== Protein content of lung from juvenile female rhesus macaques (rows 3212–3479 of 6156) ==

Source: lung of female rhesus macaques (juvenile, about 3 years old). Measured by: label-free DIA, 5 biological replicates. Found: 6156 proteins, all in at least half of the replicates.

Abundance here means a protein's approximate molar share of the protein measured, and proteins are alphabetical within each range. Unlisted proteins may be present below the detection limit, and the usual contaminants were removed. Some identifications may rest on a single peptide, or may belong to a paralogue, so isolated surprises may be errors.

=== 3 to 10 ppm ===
Id	Description
A0A1D5Q0F3	
A0A1D5Q0S1	
A0A1D5Q253	
A0A1D5Q3M8	
A0A1D5Q4P4	
A0A1D5Q4S4	
A0A1D5Q539	
A0A1D5Q602	
A0A1D5Q6T3	
A0A1D5Q7M1	
A0A1D5Q851	
A0A1D5QA96	
A0A1D5QAG2	
A0A1D5QB24	
A0A1D5QF89	
A0A1D5QFQ1	
A0A1D5QHF6	
A0A1D5QHZ2	
A0A1D5QKE3	
A0A1D5QKM8	
A0A1D5QM63	
A0A1D5QM80	
A0A1D5QUX5	
A0A1D5QVT3	
A0A1D5QW18	
A0A1D5QXI6	
A0A1D5R0L4	
A0A1D5R0R4	
A0A1D5R143	
A0A1D5R4J9	
A0A1D5R7C2	
A0A1D5R7G8	
A0A1D5R7T5	
A0A1D5R9R3	
A0A1D5RAY5	
A0A1D5RC11	
A0A1D5RDG2	
A0A1D5REF1	
A0A1D5RHF9	Interferon-induced transmembrane protein 1
A0A1D5RJD8	
ABCG2	Broad substrate specificity ATP-binding cassette transporter ABCG2
ABRAXAS2	Abraxas 2, BRISC complex subunit
ACBD3	Golgi resident protein GCP60
ACSS1	Acetyl-coenzyme A synthetase
ADAM9	ADAM metallopeptidase domain 9
ADORA2A	Cytospin-A
AKR1C4	Aldo-keto reductase family 1, member C2
ALOX5	Polyunsaturated fatty acid 5-lipoxygenase
ANKRD13A	Ankyrin repeat domain-containing protein 13A
APOBR	Apolipoprotein B receptor
APOOL	MICOS complex subunit
AQR	RNA helicase aquarius
ARFGAP2	ADP-ribosylation factor GTPase-activating protein 2
ARFIP1	ADP ribosylation factor interacting protein 1
ARHGAP30	Rho GTPase activating protein 30
ARHGEF17	Rho guanine nucleotide exchange factor 17
ARL15	ADP-ribosylation factor-like protein 15
ARMCX1	Armadillo repeat containing X-linked 1
ATG5	Autophagy protein 5
BCL2L1	Bcl-2-like protein 1
BORCS5	BLOC-1-related complex subunit 5
BRD4	Bromodomain containing 4
C1orf69	Putative transferase CAF17, mitochondrial
CAPS	Calcyphosin
CARM1	Histone-arginine methyltransferase CARM1
CASC4	Protein GOLM2
CBL	E3 ubiquitin-protein ligase CBL
CBS	Cystathionine beta-synthase
CC2D1A	Coiled-coil and C2 domain-containing protein 1A
CC2D1B	Coiled-coil and C2 domain-containing protein 1B
CCBL1	Kynurenine--oxoglutarate transaminase 1
CDK6	cyclin-dependent kinase
CFDP1	Craniofacial development protein 1
CHID1	Chitinase domain-containing protein 1
CLASP2	CLIP-associating protein 1
COMMD2	COMM domain containing 2
COX19	Cytochrome c oxidase assembly protein COX19
CPT2	Carnitine O-palmitoyltransferase 2, mitochondrial
CTBP2	C-terminal-binding protein 2
CUL4B	Cullin-4B
CXCL16	C-X-C motif chemokine 16
DAB2	DAB adaptor protein 2
DDX18	ATP-dependent RNA helicase
DDX39A	RNA helicase
DENND3	DENN domain-containing protein 3
DHDH	Trans-1,2-dihydrobenzene-1,2-diol dehydrogenase
DNAJB4	DnaJ heat shock protein family (Hsp40) member B4
DNASE1L1	Deoxyribonuclease
DOCK2	Dedicator of cytokinesis 2
DOCK8	Dedicator of cytokinesis 8
DOP1B	DOP1 leucine zipper like protein B
DPY19L1	Dpy-19 like C-mannosyltransferase 1
DTYMK	Thymidylate kinase
EFEMP2	EGF-containing fibulin-like extracellular matrix protein 2
EGK_00225	Serine/threonine-protein kinase mTOR
EGK_00358	Leucine zipper protein 1
EGK_01226	U4/U6 small nuclear ribonucleoprotein Prp3
EGK_02313	Double-stranded RNA-binding protein Staufen homolog 1
EGK_02838	Ig-like domain-containing protein
EGK_03083	Ran GTPase-activating protein 1
EGK_03108	NADH dehydrogenase [ubiquinone] 1 alpha subcomplex subunit 6
EGK_03272	Tapasin-related protein
EGK_05526	Saposin B-type domain-containing protein
EGK_09567	Collectin-12
EGK_10842	Sulfotransferase
EGK_13854	RRM domain-containing protein
EGK_14678	Phostensin
EGK_15326	HBS1-like protein
EGK_15403	Golgi-associated PDZ and coiled-coil motif-containing protein
EGK_16711	Aminopeptidase
EGK_18415	Maleylacetoacetate isomerase
EGK_18884	Ankyrin-1
EGK_20100	Shootin-1
EGK_20532	Protein FAM120C
EGK_21395	Ig-like domain-containing protein
EIF3H	Eukaryotic translation initiation factor 3 subunit H
ELMO2	Engulfment and cell motility 2
EML3	Echinoderm microtubule-associated protein-like 3
EML6	EMAP like 6
ENKD1	Glucose-fructose oxidoreductase domain-containing protein 2
ENO2	phosphopyruvate hydratase
ENPP4	Bis(5'-adenosyl)-triphosphatase ENPP4
EOGT	EGF domain-specific O-linked N-acetylglucosamine transferase
ERC1	ELKS/RAB6-interacting/CAST family member 1
EXOG	Nuclease EXOG, mitochondrial
EXOSC2	Exosome component 2
F6PN74	
F6QUD5	
F6R5H2	
F6REZ4	
F6SMR4	
F6SXF3	
F6U3G9	
F6VAQ6	
F6WW12	
F6ZD52	
F7ADC4	
F7BNM4	
F7BTC4	
F7D9J7	
F7F4P7	
F7G3M3	
F7GSE6	
F7GVL8	
F7HQM6	
FGD5	FYVE, RhoGEF and PH domain containing 5
FMNL1	Formin like 1
FMNL3	Formin like 3
G6PC3	Glucose-6-phosphatase
G7N6Y5	Glycerol-3-phosphate dehydrogenase [NAD(+)]
GABARAPL2	Gamma-aminobutyric acid receptor-associated protein-like 2
GABPA	GA-binding protein alpha chain
GALK2	N-acetylgalactosamine kinase
GAMT	Guanidinoacetate N-methyltransferase
GAPVD1	GTPase-activating protein and VPS9 domain-containing protein 1
GCLC	Glutamate--cysteine ligase
GGACT	Gamma-glutamylaminecyclotransferase
GIPC1	GIPC PDZ domain containing family member 1
GLA	Alpha-galactosidase
GNPDA2	Glucosamine-6-phosphate isomerase
GOLGA7	Golgin subfamily A member 7
GPLD1	Phosphatidylinositol-glycan-specific phospholipase D
GPSM3	G protein signaling modulator 3
GSTT1	glutathione transferase
HACE1	E3 ubiquitin-protein ligase HACE1
HSPA13	Heat shock 70 kDa protein 13
HTATIP2	Protein arginine N-methyltransferase 3
ICMT	Protein-S-isoprenylcysteine O-methyltransferase
IDH3B	Isocitrate dehydrogenase [NAD] subunit, mitochondrial
ITGA4	Integrin alpha-4
ITM2B	Integral membrane protein 2
KDM1A	Lysine-specific histone demethylase
LGALS17C	Galectin
LIMD2	LIM domain containing 2
LOC702125	AAA+ ATPase domain-containing protein
LOC715954	Ig-like domain-containing protein
LRPAP1	LDL receptor related protein associated protein 1
Mamu-DQA1	MHC class II antigen
MAP2K2	Dual specificity mitogen-activated protein kinase kinase 2
MAP2K3	mitogen-activated protein kinase kinase
MAP7D1	MAP7 domain-containing protein 1
MAPK8IP3	C-Jun-amino-terminal kinase-interacting protein 3
MATN2	Matrilin-2
MCEE	Methylmalonyl-CoA epimerase, mitochondrial
MIDEAS	Mitotic deacetylase associated SANT domain protein
MOSPD2	Motile sperm domain-containing protein 2
MRGPRF	Mas-related G-protein coupled receptor member F
MTCP1NB	Cx9C motif-containing protein 4
MTM1	Myotubularin
MTMR9	Myotubularin-related protein 9
MTURN	Maturin
MTX2	Metaxin-2
MTX3	Metaxin
MVD	Diphosphomevalonate decarboxylase
MYD88	Myeloid differentiation primary response protein MyD88
NAA25	N-alpha-acetyltransferase 25, NatB auxiliary subunit
NCAM1	Neural cell adhesion molecule 1
NDUFA12	NADH dehydrogenase [ubiquinone] 1 alpha subcomplex subunit 12
NUB1	NEDD8 ultimate buster 1
NUP43	Nucleoporin 43
OARD1	ADP-ribose glycohydrolase OARD1
OCLN	Occludin
OSMR	Oncostatin-M-specific receptor subunit beta
OTUD4	OTU domain-containing protein 4
PADI2	Protein-arginine deiminase
PCOLCE	Procollagen C-endopeptidase enhancer 1
PDE12	2',5'-phosphodiesterase 12
PFAS	Phosphoribosylformylglycinamidine synthase
PGM3	Phosphoacetylglucosamine mutase
PKP4	Plakophilin 4
PLEKHF1	Pleckstrin homology domain-containing family F member 1
PMM2	Phosphomannomutase
POLDIP3	Polymerase delta-interacting protein 3
PPIE	Peptidyl-prolyl cis-trans isomerase E
PPIF	Peptidyl-prolyl cis-trans isomerase
PRKAG1	5'-AMP-activated protein kinase subunit gamma-1
PROS1	Vitamin K-dependent protein S
PSMB7	Proteasome subunit beta
PTCD3	Small ribosomal subunit protein mS39
PTDSS1	Phosphatidylserine synthase
RAB24	Ras-related protein Rab-24
RAB31	RAB31, member RAS onco family
RABGGTA	Geranylgeranyl transferase type-2 subunit alpha
RCSD1	RCSD domain containing 1
RFC2	Replication factor C subunit 2
RHOT2	Mitochondrial Rho GTPase
RIC8A	Synembryn
ROCK2	Rho-associated protein kinase
SASH3	SAM and SH3 domain containing 3
SCAF4	SR-related CTD associated factor 4
SCYL1	N-terminal kinase-like protein
SDCBP	Syndecan binding protein
SMARCE1	SWI/SNF-related matrix-associated actin-dependent regulator of chromatin subfamily E member 1
SMG1	Serine/threonine-protein kinase SMG1
SNAP29	Synaptosomal-associated protein 29
SNX33	Sorting nexin
SNX8	Sorting nexin-8
SON	Protein SON isoform F
SORBS2	Sorbin and SH3 domain containing 2
SPG21	Maspardin
SRP72	Signal recognition particle 72
SYNRG	Synergin gamma
THEM4	Acyl-coenzyme A thioesterase THEM4
THTPA	Thiamine-triphosphatase
TMEM160	Transmembrane protein 160
TMEM63A	Transmembrane protein 63A
TMX4	Thioredoxin related transmembrane protein 4
TPK1	Thiamine pyrophosphokinase
TRAM1	Translocating chain-associated membrane protein
TRIM16	RING-type E3 ubiquitin transferase
TRIP10	Thyroid hormone receptor interactor 10
TSPAN14	Tetraspanin
TTLL12	Tubulin--tyrosine ligase-like protein 12
TUBB1	Tubulin beta chain
UBAC1	UBA domain containing 1
UBE2Q2	Ubiquitin-conjugating enzyme E2 Q2
UMPS	Uridine 5'-monophosphate synthase
UROD	Uroporphyrinogen decarboxylase
USP47	Ubiquitin carboxyl-terminal hydrolase 47
VAMP5	Vesicle-associated membrane protein 5
VPS18	Vacuolar protein sorting-associated protein 18 homolog
VSIR	Platelet receptor Gi24
WASHC4	WASH complex subunit 4
XPO7	Exportin-7
XPOT	Exportin-T
XRCC1	X-ray repair cross complementing 1
YLPM1	YLP motif-containing protein 1
ZFYVE21	Zinc finger FYVE-type containing 21